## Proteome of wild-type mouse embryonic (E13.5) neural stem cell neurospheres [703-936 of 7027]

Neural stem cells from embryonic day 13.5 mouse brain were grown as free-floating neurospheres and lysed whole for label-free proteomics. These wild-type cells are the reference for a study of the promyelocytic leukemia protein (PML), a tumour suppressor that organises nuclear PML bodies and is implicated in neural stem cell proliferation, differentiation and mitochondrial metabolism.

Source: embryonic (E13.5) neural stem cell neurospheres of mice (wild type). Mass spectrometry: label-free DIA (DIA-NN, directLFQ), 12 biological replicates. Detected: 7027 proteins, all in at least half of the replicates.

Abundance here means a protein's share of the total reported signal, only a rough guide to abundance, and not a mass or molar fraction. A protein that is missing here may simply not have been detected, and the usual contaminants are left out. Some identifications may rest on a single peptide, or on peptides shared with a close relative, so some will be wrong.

| gene | accession | description | abundance (ppm) | seen in |
| --- | --- | --- | --- | --- |
| Nsf | P46460 | Vesicle-fusing ATPase | 280 | 12/12 |
| Elp1 | Q7TT37 | Elongator complex protein 1 | 280 | 12/12 |
| Emc1 | Q8C7X2 | ER membrane protein complex subunit 1 | 280 | 12/12 |
| Crot | Q9DC50 | Peroxisomal carnitine O-octanoyltransferase | 280 | 12/12 |
| Gfap/Vim | P03995 | Glial fibrillary acidic protein | 280 | 12/12 |
| Farsb | Q9WUA2 | Phenylalanine--tRNA ligase beta subunit | 280 | 12/12 |
| Raly | Q64012 | RNA-binding protein Raly | 280 | 12/12 |
| Ranbp1 | P34022 | Ran-specific GTPase-activating protein | 280 | 12/12 |
| Fads2 | Q9Z0R9 | Acyl-CoA 6-desaturase | 280 | 12/12 |
| Ndufb9 | Q9CQJ8 | NADH dehydrogenase [ubiquinone] 1 beta subcomplex subunit 9 | 270 | 12/12 |
| Arcn1 | Q5XJY5 | Coatomer subunit delta | 270 | 12/12 |
| Etf1 | Q8BWY3 | Eukaryotic peptide chain release factor subunit 1 | 270 | 12/12 |
| Aldh4a1 | Q8CHT0 | Delta-1-pyrroline-5-carboxylate dehydrogenase, mitochondrial | 270 | 12/12 |
| Top2a/Top2b | Q01320 | DNA topoisomerase 2-alpha | 270 | 12/12 |
| Ogt | Q8CGY8 | UDP-N-acetylglucosamine--peptide N-acetylglucosaminyltransferase 110 kDa subunit | 270 | 12/12 |
| Prex1 | Q69ZK0 | Phosphatidylinositol 3,4,5-trisphosphate-dependent Rac exchanger 1 protein | 270 | 12/12 |
| Twf1 | Q91YR1 | Twinfilin-1 | 270 | 12/12 |
| Usp9x | P70398 | Ubiquitin carboxyl-terminal hydrolase 9X | 270 | 12/12 |
| Ivd | Q9JHI5 | Isovaleryl-CoA dehydrogenase, mitochondrial | 270 | 12/12 |
| Hnrnpul1 | Q8VDM6 | Heterogeneous nuclear ribonucleoprotein U-like protein 1 | 270 | 12/12 |
| Btf3 | Q64152 | Transcription factor BTF3 | 270 | 12/12 |
| Gphn | Q8BUV3 | Gephyrin | 270 | 12/12 |
| Dhfr | P00375 | Dihydrofolate reductase | 270 | 12/12 |
| Gfm1 | Q8K0D5 | Elongation factor G, mitochondrial | 270 | 12/12 |
| Rps12 | P63323 | Small ribosomal subunit protein eS12 | 270 | 12/12 |
| Son | Q9QX47 | Protein SON | 270 | 12/12 |
| Epdr1 | Q99M71 | Mammalian ependymin-related protein 1 | 270 | 12/12 |
| Actr1a/Actr1b | P61164 | Alpha-centractin | 270 | 12/12 |
| Dek | Q7TNV0 | Protein DEK | 270 | 12/12 |
| Suclg1 | Q9WUM5 | Succinate--CoA ligase [ADP/GDP-forming] subunit alpha, mitochondrial | 260 | 12/12 |
| Ppm1g | Q61074 | Protein phosphatase 1G | 260 | 12/12 |
| Gspt1 | Q8R050 | Eukaryotic peptide chain release factor GTP-binding subunit ERF3A | 260 | 12/12 |
| Mlec | Q6ZQI3 | Malectin | 260 | 12/12 |
| Nsun2 | Q1HFZ0 | RNA cytosine C(5)-methyltransferase NSUN2 | 260 | 12/12 |
| Adk | P55264 | Adenosine kinase | 260 | 12/12 |
| Mapre1 | Q61166 | Microtubule-associated protein RP/EB family member 1 | 260 | 12/12 |
| Eif3h | Q91WK2 | Eukaryotic translation initiation factor 3 subunit H | 260 | 12/12 |
| Rab33b | O35963 | Ras-related protein Rab-33B | 260 | 12/12 |
| Nomo1 | Q6GQT9 | BOS complex subunit NOMO1 | 260 | 12/12 |
| Atp5me | Q06185 | ATP synthase F(0) complex subunit e, mitochondrial | 260 | 12/12 |
| Snu13 | Q9D0T1 | NHP2-like protein 1 | 260 | 12/12 |
| Ap2m1 | P84091 | AP-2 complex subunit mu | 260 | 12/12 |
| Get3 | O54984 | ATPase GET3 | 260 | 12/12 |
| Ddx19a | Q61655 | ATP-dependent RNA helicase DDX19A | 260 | 12/12 |
| Gstm5 | P48774 | Glutathione S-transferase Mu 5 | 260 | 12/12 |
| Atp1a1 | Q8VDN2 | Sodium/potassium-transporting ATPase subunit alpha-1 | 260 | 12/12 |
| Csnk2a1 | Q60737 | Casein kinase II subunit alpha | 260 | 12/12 |
| Ppid | Q9CR16 | Peptidyl-prolyl cis-trans isomerase D | 260 | 12/12 |
| Tbrg4 | Q91YM4 | FAST kinase domain-containing protein 4 | 250 | 12/12 |
| Tmed10 | Q9D1D4 | Transmembrane emp24 domain-containing protein 10 | 250 | 12/12 |
| Rbm39 | Q8VH51 | RNA-binding protein 39 | 250 | 12/12 |
| Ak3 | Q9WTP7 | GTP:AMP phosphotransferase AK3, mitochondrial | 250 | 12/12 |
| Rhoc/Rhoa | Q62159 | Rho-related GTP-binding protein RhoC | 250 | 12/12 |
| G6pdx | Q00612 | Glucose-6-phosphate 1-dehydrogenase X | 250 | 12/12 |
| Hars1 | Q61035 | Histidine--tRNA ligase, cytoplasmic | 250 | 12/12 |
| Atad1 | Q9D5T0 | Outer mitochondrial transmembrane helix translocase | 250 | 12/12 |
| Sub1 | P11031 | Activated RNA polymerase II transcriptional coactivator p15 | 250 | 12/12 |
| Akr1a1 | Q9JII6 | Aldo-keto reductase family 1 member A1 | 250 | 12/12 |
| Eif4b | Q8BGD9 | Eukaryotic translation initiation factor 4B | 250 | 12/12 |
| Hnrnpll | Q921F4 | Heterogeneous nuclear ribonucleoprotein L-like | 250 | 12/12 |
| Srp72 | F8VQC1 | Signal recognition particle subunit SRP72 | 250 | 12/12 |
| Flot1 | O08917 | Flotillin-1 | 250 | 12/12 |
| Stx12 | Q9ER00 | Syntaxin-12 | 250 | 12/12 |
| Dnajc13 | D4AFX7 | DnaJ heat shock protein family (Hsp40) member C13 | 250 | 12/12 |
| Iqgap2 | Q3UQ44 | Ras GTPase-activating-like protein IQGAP2 | 250 | 12/12 |
| Nup210 | Q9QY81 | Nuclear pore membrane glycoprotein 210 | 250 | 12/12 |
| Acss1 | Q99NB1 | Acetyl-coenzyme A synthetase 2-like, mitochondrial | 250 | 12/12 |
| Cul3 | Q9JLV5 | Cullin-3 | 250 | 12/12 |
| Atp1b1 | P14094 | Sodium/potassium-transporting ATPase subunit beta-1 | 250 | 12/12 |
| Ncapd2 | Q8K2Z4 | Condensin complex subunit 1 | 250 | 12/12 |
| Smc4 | Q8CG47 | Structural maintenance of chromosomes protein 4 | 250 | 12/12 |
| Bpnt1 | Q9Z0S1 | 3'(2'),5'-bisphosphate nucleotidase 1 | 250 | 12/12 |
| Snx1 | Q9WV80 | Sorting nexin-1 | 250 | 12/12 |
| Arpc2 | Q9CVB6 | Actin-related protein 2/3 complex subunit 2 | 250 | 12/12 |
| Ddx3x | Q62167 | ATP-dependent RNA helicase DDX3X | 250 | 12/12 |
| Ndufa12 | Q7TMF3 | NADH dehydrogenase [ubiquinone] 1 alpha subcomplex subunit 12 | 250 | 12/12 |
| Snrnp40 | Q6PE01 | U5 small nuclear ribonucleoprotein 40 kDa protein | 250 | 12/12 |
| Lrpap1 | P55302 | Alpha-2-macroglobulin receptor-associated protein | 250 | 12/12 |
| Gbf1 | Q6DFZ1 | Golgi-specific brefeldin A-resistance guanine nucleotide exchange factor 1 | 250 | 12/12 |
| Hspa4l | P48722 | Heat shock 70 kDa protein 4L | 250 | 12/12 |
| Glo1 | Q9CPU0 | Lactoylglutathione lyase | 250 | 12/12 |
| Psmd7 | P26516 | 26S proteasome non-ATPase regulatory subunit 7 | 240 | 12/12 |
| Pcyox1 | Q9CQF9 | Prenylcysteine oxidase 1 | 240 | 12/12 |
| Tcea1 | P10711 | Transcription elongation factor A protein 1 | 240 | 12/12 |
| Clns1a | Q61189 | Methylosome subunit pICln | 240 | 12/12 |
| Septin11 | Q8C1B7 | Septin-11 | 240 | 12/12 |
| Rps27/Rps27l | Q6ZWU9 | Small ribosomal subunit protein eS27 | 240 | 12/12 |
| Usp14 | Q9JMA1 | Ubiquitin carboxyl-terminal hydrolase 14 | 240 | 12/12 |
| Decr1 | Q9CQ62 | 2,4-dienoyl-CoA reductase [(3E)-enoyl-CoA-producing], mitochondrial | 240 | 12/12 |
| Plaa | P27612 | Phospholipase A-2-activating protein | 240 | 12/12 |
| Qki | Q9QYS9 | KH domain-containing RNA-binding protein QKI | 240 | 12/12 |
| Cars1 | Q9ER72 | Cysteine--tRNA ligase, cytoplasmic | 240 | 12/12 |
| Gna13 | P27601 | Guanine nucleotide-binding protein subunit alpha-13 | 240 | 12/12 |
| Tcerg1 | Q8CGF7 | Transcription elongation regulator 1 | 240 | 12/12 |
| Atad3a | Q925I1 | ATPase family AAA domain-containing protein 3A | 240 | 12/12 |
| Fads1 | Q920L1 | Acyl-CoA (8-3)-desaturase | 240 | 12/12 |
| Appl2 | Q8K3G9 | DCC-interacting protein 13-beta | 240 | 12/12 |
| Plpp3 | Q99JY8 | Phospholipid phosphatase 3 | 240 | 12/12 |
| Suclg2 | Q9Z2I8 | Succinate--CoA ligase [GDP-forming] subunit beta, mitochondrial | 240 | 12/12 |
| Cyp51a1 | Q8K0C4 | Lanosterol 14-alpha demethylase | 240 | 12/12 |
| Tra2b | P62996 | Transformer-2 protein homolog beta | 240 | 12/12 |
| Gsn | P13020 | Gelsolin | 240 | 12/12 |
| Tardbp | Q921F2 | TAR DNA-binding protein 43 | 240 | 12/12 |
| Nsdhl | Q9R1J0 | Sterol-4-alpha-carboxylate 3-dehydrogenase, decarboxylating | 240 | 12/12 |
| Gfpt1 | P47856 | Glutamine--fructose-6-phosphate aminotransferase [isomerizing] 1 | 240 | 12/12 |
| Rbbp4/Rbbp7 | Q60972 | Histone-binding protein RBBP4 | 240 | 12/12 |
| Llgl1 | Q80Y17 | Lethal(2) giant larvae protein homolog 1 | 240 | 12/12 |
| Farsa | Q8C0C7 | Phenylalanine--tRNA ligase alpha subunit | 240 | 12/12 |
| Hnrnpdl | Q9Z130 | Heterogeneous nuclear ribonucleoprotein D-like | 240 | 12/12 |
| Prpf6 | Q91YR7 | Pre-mRNA-processing factor 6 | 240 | 12/12 |
| Snx5 | Q9D8U8 | Sorting nexin-5 | 240 | 12/12 |
| Lsamp | Q8BLK3 | Limbic system-associated membrane protein | 240 | 12/12 |
| Eif3g | Q9Z1D1 | Eukaryotic translation initiation factor 3 subunit G | 240 | 12/12 |
| Slc25a18 | Q9DB41 | Mitochondrial glutamate carrier 2 | 240 | 12/12 |
| Ogdhl | E9Q7L0 | 2-oxoglutarate dehydrogenase-like, mitochondrial | 230 | 12/12 |
| Abcb6 | Q9DC29 | ATP-binding cassette sub-family B member 6 | 230 | 12/12 |
| Mdn1 | A2ANY6 | Midasin | 230 | 12/12 |
| Ubtf | P25976 | Nucleolar transcription factor 1 | 230 | 12/12 |
| Srrt | Q99MR6 | Serrate RNA effector molecule homolog | 230 | 12/12 |
| Tnc | Q80YX1 | Tenascin | 230 | 12/12 |
| Aimp1 | P31230 | Aminoacyl tRNA synthase complex-interacting multifunctional protein 1 | 230 | 12/12 |
| Eif3d | O70194 | Eukaryotic translation initiation factor 3 subunit D | 230 | 12/12 |
| Atp1b2 | P14231 | Sodium/potassium-transporting ATPase subunit beta-2 | 230 | 12/12 |
| Lman1 | Q9D0F3 | Protein ERGIC-53 | 230 | 12/12 |
| Psmb3 | Q9R1P1 | Proteasome subunit beta type-3 | 230 | 12/12 |
| Rcc2 | Q8BK67 | Protein RCC2 | 230 | 12/12 |
| Birc6 | O88738 | Dual E2 ubiquitin-conjugating enzyme/E3 ubiquitin-protein ligase BIRC6 | 230 | 12/12 |
| Gmps | Q3THK7 | GMP synthase [glutamine-hydrolyzing] | 230 | 12/12 |
| Ahsa1 | Q8BK64 | Activator of 90 kDa heat shock protein ATPase homolog 1 | 230 | 12/12 |
| Srsf9 | Q9D0B0 | Serine/arginine-rich splicing factor 9 | 230 | 12/12 |
| Dnajb11 | Q99KV1 | DnaJ homolog subfamily B member 11 | 230 | 12/12 |
| Ddx46 | Q569Z5 | Probable ATP-dependent RNA helicase DDX46 | 230 | 12/12 |
| Cdc16 | Q8R349 | Cell division cycle protein 16 homolog | 230 | 12/12 |
| Rangap1 | P46061 | Ran GTPase-activating protein 1 | 230 | 12/12 |
| Sec63 | Q8VHE0 | Translocation protein SEC63 homolog | 230 | 12/12 |
| Nop58 | Q6DFW4 | Nucleolar protein 58 | 230 | 12/12 |
| Uqcrq | Q9CQ69 | Cytochrome b-c1 complex subunit 8 | 230 | 12/12 |
| Snx2 | Q9CWK8 | Sorting nexin-2 | 230 | 12/12 |
| Rac1 | P63001 | Ras-related C3 botulinum toxin substrate 1 | 230 | 12/12 |
| Sarnp | Q9D1J3 | SAP domain-containing ribonucleoprotein | 230 | 12/12 |
| Map1a | Q9QYR6 | Microtubule-associated protein 1A | 230 | 12/12 |
| Tmx3 | Q8BXZ1 | Protein disulfide-isomerase TMX3 | 220 | 12/12 |
| Rab31 | Q921E2 | Ras-related protein Rab-31 | 220 | 12/12 |
| Ndrg2 | Q9QYG0 | Protein NDRG2 | 220 | 12/12 |
| RTRAF | Q9CQE8 | RNA transcription, translation and transport factor protein | 220 | 12/12 |
| Mta2 | Q9R190 | Metastasis-associated protein MTA2 | 220 | 12/12 |
| Acin1 | Q9JIX8 | Apoptotic chromatin condensation inducer in the nucleus | 220 | 12/12 |
| Mtdh | Q80WJ7 | Protein LYRIC | 220 | 12/12 |
| Acot1/Acot2 | O55137 | Acyl-coenzyme A thioesterase 1 | 220 | 12/12 |
| Sap18 | O55128 | Histone deacetylase complex subunit SAP18 | 220 | 12/12 |
| Usp7 | Q6A4J8 | Ubiquitin carboxyl-terminal hydrolase 7 | 220 | 12/12 |
| Casp3 | P70677 | Caspase-3 | 220 | 12/12 |
| Nlgn2 | Q69ZK9 | Neuroligin-2 | 220 | 12/12 |
| Impa1 | O55023 | Inositol monophosphatase 1 | 220 | 12/12 |
| Prkar1a | Q9DBC7 | cAMP-dependent protein kinase type I-alpha regulatory subunit | 220 | 12/12 |
| Ppp2cb/Ppp2ca | P62715 | Serine/threonine-protein phosphatase 2A catalytic subunit beta isoform | 220 | 12/12 |
| Sec23a | Q01405 | Protein transport protein Sec23A | 220 | 12/12 |
| Nup205 | A0A0J9YUD5 | Nucleoporin 205 | 220 | 12/12 |
| Safb | D3YXK2 | Scaffold attachment factor B1 | 220 | 12/12 |
| Rasa3 | Q60790 | Ras GTPase-activating protein 3 | 220 | 12/12 |
| Nup98 | Q6PFD9 | Nuclear pore complex protein Nup98-Nup96 | 220 | 12/12 |
| Edc4 | Q3UJB9 | Enhancer of mRNA-decapping protein 4 | 220 | 12/12 |
| Fbl | P35550 | rRNA 2'-O-methyltransferase fibrillarin | 220 | 12/12 |
| Alyref | O08583 | THO complex subunit 4 | 220 | 12/12 |
| Letm1 | Q9Z2I0 | Mitochondrial proton/calcium exchanger protein | 220 | 12/12 |
| Calu | O35887 | Calumenin | 220 | 12/12 |
| Lss | Q8BLN5 | Lanosterol synthase | 210 | 12/12 |
| Msh2 | P43247 | DNA mismatch repair protein Msh2 | 210 | 12/12 |
| Hnrnph2 | P70333 | Heterogeneous nuclear ribonucleoprotein H2 | 210 | 12/12 |
| Arpin | Q9D0A3 | Arpin | 210 | 12/12 |
| Rpl38 | Q9JJI8 | Large ribosomal subunit protein eL38 | 210 | 12/12 |
| Luc7l2 | Q7TNC4 | Putative RNA-binding protein Luc7-like 2 | 210 | 12/12 |
| Qars1 | Q8BML9 | Glutamine--tRNA ligase | 210 | 12/12 |
| Farp1 | F8VPU2 | FERM, ARHGEF and pleckstrin domain-containing protein 1 | 210 | 12/12 |
| C1qbp | O35658 | Complement component 1 Q subcomponent-binding protein, mitochondrial | 210 | 12/12 |
| Acta1 | P68134 | Actin, alpha skeletal muscle | 210 | 12/12 |
| Baz1b | Q9Z277 | Tyrosine-protein kinase BAZ1B | 210 | 12/12 |
| Ube4b | Q9ES00 | Ubiquitin conjugation factor E4 B | 210 | 12/12 |
| Sec24c | G3X972 | SEC24 homolog C, COPII coat complex component | 210 | 12/12 |
| Xpnpep1 | Q6P1B1 | Xaa-Pro aminopeptidase 1 | 210 | 12/12 |
| Eif3m | Q99JX4 | Eukaryotic translation initiation factor 3 subunit M | 210 | 12/12 |
| Txnrd1 | Q9JMH6 | Thioredoxin reductase 1, cytoplasmic | 210 | 12/12 |
| Prpf40a | Q9R1C7 | Pre-mRNA-processing factor 40 homolog A | 210 | 12/12 |
| Dock1 | Q8BUR4 | Dedicator of cytokinesis protein 1 | 210 | 12/12 |
| Amt | Q8CFA2 | Aminomethyltransferase, mitochondrial | 210 | 12/12 |
| Eif4e | P63073 | Eukaryotic translation initiation factor 4E | 210 | 12/12 |
| Lamp2 | P17047 | Lysosome-associated membrane glycoprotein 2 | 210 | 12/12 |
| Rtn3 | Q9ES97 | Reticulon-3 | 210 | 12/12 |
| Nln | Q91YP2 | Neurolysin, mitochondrial | 210 | 12/12 |
| Atxn2l | Q7TQH0 | Ataxin-2-like protein | 210 | 12/12 |
| Chchd3 | Q9CRB9 | MICOS complex subunit Mic19 | 210 | 12/12 |
| Nap1l1/Nap1l4 | P28656 | Nucleosome assembly protein 1-like 1 | 210 | 12/12 |
| Nedd4 | P46935 | E3 ubiquitin-protein ligase NEDD4 | 210 | 12/12 |
| Qdpr | Q8BVI4 | Dihydropteridine reductase | 210 | 12/12 |
| Abhd4 | Q8VD66 | (Lyso)-N-acylphosphatidylethanolamine lipase | 210 | 12/12 |
| Ptk7 | Q8BKG3 | Inactive tyrosine-protein kinase 7 | 210 | 12/12 |
| Srp54 | P14576 | Signal recognition particle subunit SRP54 | 210 | 12/12 |
| Erp29 | P57759 | Endoplasmic reticulum resident protein 29 | 210 | 12/12 |
| Eif4h | Q9WUK2 | Eukaryotic translation initiation factor 4H | 210 | 12/12 |
| Arpc1a | Q9R0Q6 | Actin-related protein 2/3 complex subunit 1A | 210 | 12/12 |
| Magoh | P61327 | Protein mago nashi homolog | 210 | 12/12 |
| Psph | Q99LS3 | Phosphoserine phosphatase | 210 | 12/12 |
| Arpc4 | P59999 | Actin-related protein 2/3 complex subunit 4 | 210 | 12/12 |
| Glb1 | P23780 | Beta-galactosidase | 210 | 12/12 |
| Dcps | Q9DAR7 | m7GpppX diphosphatase | 210 | 12/12 |
| Egfr | Q01279 | Epidermal growth factor receptor | 200 | 12/12 |
| Snx3 | O70492 | Sorting nexin-3 | 200 | 12/12 |
| Prdx4 | O08807 | Peroxiredoxin-4 | 200 | 12/12 |
| Nsfl1c | Q9CZ44 | NSFL1 cofactor p47 | 200 | 12/12 |
| Snw1 | Q9CSN1 | SNW domain-containing protein 1 | 200 | 12/12 |
| Cluh | Q5SW19 | Clustered mitochondria protein homolog | 200 | 12/12 |
| Sec22b | O08547 | Vesicle-trafficking protein SEC22b | 200 | 12/12 |
| Dazap1 | Q9JII5 | DAZ-associated protein 1 | 200 | 12/12 |
| Rpa1 | Q8VEE4 | Replication protein A 70 kDa DNA-binding subunit | 200 | 12/12 |
| H3c1/H3c2 | P68433 | Histone H3.1 | 200 | 11/12 |
| Uso1 | Q9Z1Z0 | General vesicular transport factor p115 | 200 | 12/12 |
| Lmna | P48678 | Prelamin-A/C | 200 | 12/12 |
| Adsl | P54822 | Adenylosuccinate lyase | 200 | 12/12 |
| Hdgf | P51859 | Hepatoma-derived growth factor | 200 | 12/12 |
| Dbn1 | Q9QXS6 | Drebrin | 200 | 12/12 |
| Dhrs1 | Q99L04 | Dehydrogenase/reductase SDR family member 1 | 200 | 12/12 |
| Rab2a | P53994 | Ras-related protein Rab-2A | 200 | 12/12 |
| Pfas | Q5SUR0 | Phosphoribosylformylglycinamidine synthase | 200 | 12/12 |
| Atxn10 | P28658 | Ataxin-10 | 200 | 12/12 |
| Psmd9 | Q9CR00 | 26S proteasome non-ATPase regulatory subunit 9 | 200 | 12/12 |
| Mtch2 | Q791V5 | Mitochondrial carrier homolog 2 | 200 | 12/12 |
| Iqgap1 | Q9JKF1 | Ras GTPase-activating-like protein IQGAP1 | 200 | 12/12 |
| Dnm2 | P39054 | Dynamin-2 | 200 | 12/12 |
| Msh6 | P54276 | DNA mismatch repair protein Msh6 | 200 | 12/12 |
| Map4k4 | P97820 | Mitogen-activated protein kinase kinase kinase kinase 4 | 200 | 12/12 |
| Cnn3 | Q9DAW9 | Calponin-3 | 200 | 12/12 |
| Hectd1 | Q69ZR2 | E3 ubiquitin-protein ligase HECTD1 | 200 | 12/12 |
| Nrdc | Q8BHG1 | Nardilysin | 200 | 12/12 |
| Dclk2 | Q6PGN3 | Serine/threonine-protein kinase DCLK2 | 200 | 12/12 |